LPS 24:1

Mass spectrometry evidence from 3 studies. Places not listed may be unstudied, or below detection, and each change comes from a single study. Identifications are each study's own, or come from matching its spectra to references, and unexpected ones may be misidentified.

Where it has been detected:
  A549 cells (Homo sapiens) [1 study]
  A549 cells (Homo sapiens with Rickettsia parkeri) [1 study]
  small intestine (Mus musculus) [1 study]
  skeletal muscle (Mus musculus) [1 study]